Zinc finger protein 330 homolog (Noa36), Drosophila melanogaster [Q9VAU9]

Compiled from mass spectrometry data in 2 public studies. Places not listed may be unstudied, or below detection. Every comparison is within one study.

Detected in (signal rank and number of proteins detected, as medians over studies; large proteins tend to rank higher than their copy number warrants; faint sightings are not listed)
testis: rank 3900 of 5700 (1 study)

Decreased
P. entomophila infection (6 h) vs uninfected [dissected guts of adult male Drosophila melanogaster]: 1.5× (n=5)
P. entomophila infection (16 h) vs uninfected [dissected guts of adult male Drosophila melanogaster]: 1.6× (n=5)
P. entomophila infection (16 h) vs uninfected [dissected guts of adult female Drosophila melanogaster]: 1.9× (n=5)